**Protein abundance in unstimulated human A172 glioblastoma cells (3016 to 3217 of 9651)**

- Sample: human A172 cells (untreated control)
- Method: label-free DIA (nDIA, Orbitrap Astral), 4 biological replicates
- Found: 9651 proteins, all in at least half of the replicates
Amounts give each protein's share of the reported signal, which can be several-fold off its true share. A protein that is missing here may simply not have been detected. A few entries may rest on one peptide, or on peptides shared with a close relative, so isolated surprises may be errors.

| Symbol | Name | Abundance (ppm) |
| --- | --- | --- |
| PNPLA8 | Calcium-independent phospholipase A2-gamma | 44 |
| ORC4 | Origin recognition complex subunit 4 | 44 |
| RDH14 | Retinol dehydrogenase 14 | 44 |
| MON2 | Protein MON2 homolog | 44 |
| SCAF4 | SR-related and CTD-associated factor 4 | 44 |
| PARD3 | Partitioning defective 3 homolog | 44 |
| GALE | UDP-glucose 4-epimerase | 44 |
| TRAPPC1 | Trafficking protein particle complex subunit 1 | 44 |
| MRPL53 | Large ribosomal subunit protein mL53 | 44 |
| EIF4EBP1 | Eukaryotic translation initiation factor 4E-binding protein 1 | 44 |
| XRN1 | 5'-3' exoribonuclease 1 | 44 |
| WDR33 | pre-mRNA 3' end processing protein WDR33 | 44 |
| RBM28 | RNA-binding protein 28 | 44 |
| TKTL2 | Transketolase-like protein 2 | 44 |
| ANKHD1 | Ankyrin repeat and KH domain-containing protein 1 | 44 |
| LIMS1 | LIM and senescent cell antigen-like-containing domain protein 1 | 44 |
| ANO6 | Anoctamin-6 | 44 |
| HOMER3 | Homer protein homolog 3 | 44 |
| ARMC8 | Armadillo repeat-containing protein 8 | 44 |
| OXCT1 | Succinyl-CoA:3-ketoacid coenzyme A transferase 1, mitochondrial | 44 |
| NDUFAF2 | NADH dehydrogenase [ubiquinone] 1 alpha subcomplex assembly factor 2 | 44 |
| PPP2R2D | Serine/threonine-protein phosphatase 2A 55 kDa regulatory subunit B delta isoform | 44 |
| POGZ | Pogo transposable element with ZNF domain | 44 |
| CDK5RAP3 | CDK5 regulatory subunit-associated protein 3 | 44 |
| CBS | Cystathionine beta-synthase | 44 |
| GATAD2A | Transcriptional repressor p66-alpha | 44 |
| CDK7 | Cyclin-dependent kinase 7 | 44 |
| FADD | FAS-associated death domain protein | 44 |
| CHID1 | Chitinase domain-containing protein 1 | 44 |
| CMAS | N-acylneuraminate cytidylyltransferase | 44 |
| STRN3 | Striatin-3 | 44 |
| DCAKD | Dephospho-CoA kinase domain-containing protein | 44 |
| IFT25 | Intraflagellar transport protein 25 homolog | 44 |
| EIPR1 | EARP and GARP complex-interacting protein 1 | 44 |
| TUBGCP3 | Gamma-tubulin complex component 3 | 44 |
| PPP1R8 | Nuclear inhibitor of protein phosphatase 1 | 44 |
| SURF6 | Surfeit locus protein 6 | 44 |
| EDC3 | Enhancer of mRNA-decapping protein 3 | 44 |
| NOC3L | Nucleolar complex protein 3 homolog | 43 |
| DOCK5 | Dedicator of cytokinesis protein 5 | 43 |
| BUD23 | 18S rRNA (guanine-N(7))-methyltransferase | 43 |
| DERA | Deoxyribose-phosphate aldolase | 43 |
| TMEM126A | Transmembrane protein 126A | 43 |
| CASP7 | Caspase-7 | 43 |
| CDK5 | Cyclin-dependent kinase 5 | 43 |
| APP | Amyloid-beta precursor protein | 43 |
| C17orf75 | Protein Njmu-R1 | 43 |
| MRPS18A | Large ribosomal subunit protein mL66 | 43 |
| PC | Pyruvate carboxylase, mitochondrial | 43 |
| LOXL2 | Lysyl oxidase homolog 2 | 43 |
| PIGK | GPI-anchor transamidase | 43 |
| TMEM97 | Sigma intracellular receptor 2 | 43 |
| ANKLE2 | Ankyrin repeat and LEM domain-containing protein 2 | 43 |
| DNAJB4 | DnaJ homolog subfamily B member 4 | 43 |
| TOM1L1 | TOM1-like protein 1 | 43 |
| ATG7 | Ubiquitin-like modifier-activating enzyme ATG7 | 43 |
| PTCD3 | Small ribosomal subunit protein mS39 | 43 |
| PIP4P1 | Type 1 phosphatidylinositol 4,5-bisphosphate 4-phosphatase | 43 |
| PPCS | Phosphopantothenate--cysteine ligase | 43 |
| DHX38 | Pre-mRNA-splicing factor ATP-dependent RNA helicase PRP16 | 43 |
| MRPL17 | Large ribosomal subunit protein bL17m | 43 |
| PDE1A | Dual specificity calcium/calmodulin-dependent 3',5'-cyclic nucleotide phosphodiesterase 1A | 43 |
| TEX10 | Testis-expressed protein 10 | 43 |
| ERAP2 | Endoplasmic reticulum aminopeptidase 2 | 43 |
| ERGIC3 | Endoplasmic reticulum-Golgi intermediate compartment protein 3 | 43 |
| DDX20 | Probable ATP-dependent RNA helicase DDX20 | 43 |
| SRPK2 | SRSF protein kinase 2 | 43 |
| KIF7 | Kinesin-like protein KIF7 | 43 |
| SLC7A1 | High affinity cationic amino acid transporter 1 | 43 |
| SENP3 | Sentrin-specific protease 3 | 43 |
| CD99L2 | CD99 antigen-like protein 2 | 43 |
| EXOC6B | Exocyst complex component 6B | 43 |
| SNX4 | Sorting nexin-4 | 43 |
| ATRX | Transcriptional regulator ATRX | 43 |
| MYBPC2 | Myosin-binding protein C, fast-type | 43 |
| RAB4B | Ras-related protein Rab-4B | 43 |
| FTSJ1 | tRNA (cytidine(32)/guanosine(34)-2'-O)-methyltransferase | 43 |
| PRMT3 | Protein arginine N-methyltransferase 3 | 43 |
| RAF1 | RAF proto-oncogene serine/threonine-protein kinase | 43 |
| ACTR10 | Actin-related protein 10 | 43 |
| OAS3 | 2'-5'-oligoadenylate synthase 3 | 43 |
| NOL11 | Nucleolar protein 11 | 43 |
| ASL | Argininosuccinate lyase | 43 |
| MPRIP | Myosin phosphatase Rho-interacting protein | 43 |
| PUM1 | Pumilio homolog 1 | 42 |
| NIT1 | Deaminated glutathione amidase | 42 |
| SYNGR1 | Synaptogyrin-1 | 42 |
| ACBD6 | Acyl-CoA-binding domain-containing protein 6 | 42 |
| IST1 | IST1 homolog | 42 |
| SRPK1 | SRSF protein kinase 1 | 42 |
| NOC4L | Nucleolar complex protein 4 homolog | 42 |
| MMAB | Corrinoid adenosyltransferase MMAB | 42 |
| UTP3 | Something about silencing protein 10 | 42 |
| NUBP2 | Cytosolic Fe-S cluster assembly factor NUBP2 | 42 |
| PYCR3 | Pyrroline-5-carboxylate reductase 3 | 42 |
| RANBP6 | Ran-binding protein 6 | 42 |
| CCZ1B/CCZ1 | Vacuolar fusion protein CCZ1 homolog B | 42 |
| DIDO1 | Death-inducer obliterator 1 | 42 |
| MTX2 | Metaxin-2 | 42 |
| SYMPK | Symplekin | 42 |
| ATP6V1C1 | V-type proton ATPase subunit C 1 | 42 |
| MORC2 | ATPase MORC2 | 42 |
| RBM15 | RNA-binding protein 15 | 42 |
| MIA3 | Transport and Golgi organization protein 1 homolog | 42 |
| USP19 | Ubiquitin carboxyl-terminal hydrolase 19 | 42 |
| APPL2 | DCC-interacting protein 13-beta | 42 |
| CRYBG1 | Beta/gamma crystallin domain-containing protein 1 | 42 |
| HSP90AB4P | Putative heat shock protein HSP 90-beta 4 | 42 |
| VPS13A | Intermembrane lipid transfer protein VPS13A | 42 |
| ACOT8 | Acyl-coenzyme A thioesterase 8 | 42 |
| AGL | Glycogen debranching enzyme | 42 |
| DTX3L | E3 ubiquitin-protein ligase DTX3L | 42 |
| PPP1R9B | Neurabin-2 | 42 |
| OSBPL8 | Oxysterol-binding protein-related protein 8 | 42 |
| KLC3 | Kinesin light chain 3 | 42 |
| PRKCI | Protein kinase C iota type | 42 |
| SRP19 | Signal recognition particle 19 kDa protein | 42 |
| NUP54 | Nucleoporin p54 | 42 |
| GOSR2 | Golgi SNAP receptor complex member 2 | 42 |
| ARHGEF7 | Rho guanine nucleotide exchange factor 7 | 42 |
| SARS2 | Serine--tRNA ligase, mitochondrial | 42 |
| DCBLD2 | Discoidin, CUB and LCCL domain-containing protein 2 | 42 |
| NF1 | Neurofibromin | 42 |
| STX5 | Syntaxin-5 | 42 |
| CHAF1B | Chromatin assembly factor 1 subunit B | 42 |
| BRK1 | Protein BRICK1 | 42 |
| SURF1 | Surfeit locus protein 1 | 42 |
| STX4 | Syntaxin-4 | 42 |
| CREB1 | Cyclic AMP-responsive element-binding protein 1 | 42 |
| PUS7 | Pseudouridylate synthase 7 homolog | 42 |
| ABCC4 | ATP-binding cassette sub-family C member 4 | 42 |
| MKKS | Alternative protein MKKS | 42 |
| DNAJC19 | Mitochondrial import inner membrane translocase subunit TIM14 | 42 |
| WLS | Protein wntless homolog | 42 |
| GRIPAP1 | GRIP1-associated protein 1 | 42 |
| DHRS11 | Dehydrogenase/reductase SDR family member 11 | 42 |
| SPRYD4 | SPRY domain-containing protein 4 | 42 |
| FDX1 | Adrenodoxin, mitochondrial | 42 |
| DYSF | Dysferlin | 42 |
| AARS2 | Alanine--tRNA ligase, mitochondrial | 42 |
| VPS52 | Vacuolar protein sorting-associated protein 52 homolog | 42 |
| OTUD6B | Deubiquitinase OTUD6B | 42 |
| BCAR1 | Breast cancer anti-estrogen resistance protein 1 | 41 |
| RBM12B | RNA-binding protein 12B | 41 |
| KIF23 | Kinesin-like protein KIF23 | 41 |
| USP15 | Ubiquitin carboxyl-terminal hydrolase 15 | 41 |
| UPF2 | Regulator of nonsense transcripts 2 | 41 |
| NCOA5 | Nuclear receptor coactivator 5 | 41 |
| NME7 | Nucleoside diphosphate kinase homolog 7 | 41 |
| TRAPPC5 | Trafficking protein particle complex subunit 5 | 41 |
| GTF2B | Transcription initiation factor IIB | 41 |
| TMED1 | Transmembrane emp24 domain-containing protein 1 | 41 |
| XAB2 | Pre-mRNA-splicing factor SYF1 | 41 |
| CAMSAP2 | Calmodulin-regulated spectrin-associated protein 2 | 41 |
| CYRIA | CYFIP-related Rac1 interactor A | 41 |
| LPCAT2 | Lysophosphatidylcholine acyltransferase 2 | 41 |
| CETN1 | Centrin-1 | 41 |
| DFFA | DNA fragmentation factor subunit alpha | 41 |
| YAP1 | Transcriptional coactivator YAP1 | 41 |
| RAP2B | Ras-related protein Rap-2b | 41 |
| FRG1 | Protein FRG1 | 41 |
| HOOK3 | Protein Hook homolog 3 | 41 |
| COPS7B | COP9 signalosome complex subunit 7b | 41 |
| DDX54 | ATP-dependent RNA helicase DDX54 | 41 |
| TMEM14C | Transmembrane protein 14C | 41 |
| MAFG | Transcription factor MafG | 41 |
| BICD2 | Protein bicaudal D homolog 2 | 41 |
| SMARCE1 | SWI/SNF-related matrix-associated actin-dependent regulator of chromatin subfamily E member 1 | 41 |
| DYNLT1 | Dynein light chain Tctex-type 1 | 41 |
| SFT2D3 | Vesicle transport protein SFT2C | 41 |
| UBE2G2 | Ubiquitin-conjugating enzyme E2 G2 | 41 |
| SLC4A1AP | Kanadaptin | 41 |
| HGH1 | Protein HGH1 homolog | 41 |
| NMD3 | 60S ribosomal export protein NMD3 | 41 |
| PROCR | Endothelial protein C receptor | 41 |
| GNL1 | Guanine nucleotide-binding protein-like 1 | 41 |
| WFIKKN2 | WAP, Kazal, immunoglobulin, Kunitz and NTR domain-containing protein 2 | 41 |
| STAM2 | Signal transducing adapter molecule 2 | 41 |
| ELAVL2 | ELAV-like protein 2 | 41 |
| FAHD2A | Oxaloacetate tautomerase FAHD2A, mitochondrial | 41 |
| CEP55 | Centrosomal protein of 55 kDa | 41 |
| NUDT3 | Diphosphoinositol polyphosphate phosphohydrolase 1 | 41 |
| CETN2 | Centrin-2 | 41 |
| MYLK | Myosin light chain kinase, smooth muscle | 41 |
| CYTH2 | Cytohesin-2 | 41 |
| IDH3G | Isocitrate dehydrogenase [NAD] subunit gamma, mitochondrial | 41 |
| PSME4 | Proteasome activator complex subunit 4 | 41 |
| MED1 | Mediator of RNA polymerase II transcription subunit 1 | 41 |
| SRGAP2 | SLIT-ROBO Rho GTPase-activating protein 2 | 41 |
| SCD | Stearoyl-CoA desaturase | 41 |
| OXA1L | Mitochondrial inner membrane protein OXA1L | 41 |
| ADD2 | Beta-adducin | 40 |
| ATF1 | Cyclic AMP-dependent transcription factor ATF-1 | 40 |
| FHL3 | Four and a half LIM domains protein 3 | 40 |
| CRNKL1 | Crooked neck-like protein 1 | 40 |
| MFN1 | Mitofusin-1 | 40 |
| INTS7 | Integrator complex subunit 7 | 40 |
| ZFYVE19 | Abscission/NoCut checkpoint regulator | 40 |
| ERC1 | ELKS/Rab6-interacting/CAST family member 1 | 40 |
| RIF1 | Telomere-associated protein RIF1 | 40 |
| AGO1 | Protein argonaute-1 | 40 |
| MICALL1 | MICAL-like protein 1 | 40 |